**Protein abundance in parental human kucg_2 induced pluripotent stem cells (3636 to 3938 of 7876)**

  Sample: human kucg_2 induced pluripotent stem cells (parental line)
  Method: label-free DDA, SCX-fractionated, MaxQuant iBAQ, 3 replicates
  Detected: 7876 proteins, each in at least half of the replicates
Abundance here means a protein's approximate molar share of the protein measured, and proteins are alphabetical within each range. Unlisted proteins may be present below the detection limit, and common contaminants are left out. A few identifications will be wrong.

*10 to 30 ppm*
  AARS2
  ACOX1
  ACOX3
  ANAPC11
  ANAPC15
  ANAPC2
  ANKZF1
  APIP
  APLP2
  APPL1
  ARK2N
  ARMC1
  ARMC10
  ARMH3
  ASCC2
  ASPH
  ATG7
  BAK1
  BARGIN
  BCL10
  BRD7
  BSDC1
  BST2
  BTAF1
  BUD23
  C11orf68
  C17orf75
  C19orf25
  C1GALT1
  CAMK2G
  CAPN2
  CAVIN1
  CCNH
  CCNL2
  CEP43
  CEPT1
  CHAC2
  CHD1
  CHST14
  CIAO2A
  CIBAR1
  CINP
  CLP1
  CLU
  COMMD4
  COMMD6
  COMMD8
  CRIPTO/CRIPTO3
  CRYM
  CTNNA2
  CTSL
  CTTNBP2NL
  CUL5
  CUTC
  CYTH2
  DCAF16
  DDB2
  DDX28
  DDX51
  DHTKD1
  DHX33
  DIDO1
  DMAC2
  DTL
  DVL2
  EDIL3
  EEF1A2
  EEF1AKMT2
  EHMT2
  EIPR1
  ELAVL2/ELAVL4
  EMC10
  ENPP1
  EPPK1
  EPS8L2
  EXOC2
  FAM177A1
  FANCM
  FLYWCH2
  FMR1
  FOXO1
  FRYL
  GAA
  GAK
  GAL
  GBX2/GBX1
  GGA2
  GON7
  GOPC
  GPHN
  GPR107
  GPR143
  GRTP1
  GSPT2
  GTF2B
  GXYLT1
  Argininosuccinate lyase (H7C0S8)
  HAUS4
  HIF1AN
  HIRA
  HLTF
  HPDL
  HTT
  IFT20
  INTS11
  INTS13
  INTS14
  INTS4
  ITSN1
  KIF21A
  KIF23
  KLC2
  KLHL42
  KNTC1
  KRAS
  LACTB
  LMCD1
  LRRC41
  LRRC57
  LRRN1
  LTN1
  LYRM4
  MAGED1
  MALSU1
  MAP3K7
  MAP4K3
  MAPK8
  MAPKAPK2
  MB21D2
  MDC1
  MECR
  MED17
  MED29
  METTL14
  MFHAS1
  MFN2
  MICAL1
  MICOS13
  MRPS11
  MRS2
  MT-ND2
  MTMR2
  MXRA7
  MYD88
  NAA35
  NANP
  NCAPG2
  NCBP3
  NFATC2IP
  NHEJ1
  NHLRC2
  NKRF
  NME7
  NNT
  NOCT
  NSMCE3
  NT5C3B
  NUDT16
  NUMB
  P3H4
  PAAF1
  PALD1
  PATL1
  PBK
  PBXIP1
  PC
  PDP1
  PHIP
  PI4K2A
  PIGK
  PIK3C3
  PIK3R4
  PIP4P2
  PITRM1
  PKP2
  PLEKHA5
  PMS1
  POLA1
  POLR1H
  PPCS
  PPIC
  PRC1
  PREB
  PROM1
  PRRC2A
  PRXL2B
  PSME4
  PSRC1
  PTDSS1
  PTPN2
  PURB
  PYCR3
  QSOX2
  RAB11A
  RAB43
  RABIF
  RANBP9
  RBBP5
  RBM19
  RBM6
  RCN3
  REXO4
  RIC1
  RIMOC1
  RMND1
  RNF34
  ROCK1
  ROGDI
  RPAIN
  RPF1
  RPUSD2
  RRAGA/RRAGB
  SAMD4B
  SAR1B
  SCLY
  SDC4
  SDHAF4
  SEC16A
  SEC61A2
  SELENOT
  SGTB
  SIRT1
  SKIC3
  SLC30A7
  SLC35B2
  SLC4A7
  SLX9
  SMARCC2
  SNF8
  SPECC1
  SPTBN2
  SRBD1
  STRIP1
  STX12
  STXBP1
  SYNJ2BP-COX16
  SYP
  TBP
  TCAF1
  TCF25
  TGIF1
  THG1L
  THOC5
  TIMELESS
  TIMMDC1
  TM9SF1
  TMEM177
  TMEM245
  TMEM9
  TOMM6
  TRAPPC1
  TRAPPC12
  TRUB1
  TSPAN13
  UBA5
  UBALD1
  UNC119
  URB1
  UTP25
  VEZF1
  VPS37A
  VPS45
  WAPL
  WASF2
  WASHC2A
  WASHC4
  WASL
  WRAP53
  YTHDC2
  ZFP36L1
  ZIC3
  ZNF277
  ZNF512
  ZNF532
  ZNG1A/ZNG1C/ZNG1E
  ZNHIT3

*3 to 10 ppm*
  AGO1
  ARHGEF1
  BAG4
  BLM
  CCNB2
  COG3
  DMAP1
  EEF2K
  ETNK1
  FHOD1
  FXYD5
  GGCX
  GMNN
  GRB10
  MAEA
  MED21
  MPZL1
  MZT1
  NAA30
  ORC1
  POLR3D
  PPM1A
  PPP2R5A
  RBMX2
  SRFBP1
  TRAF2
  ZNF195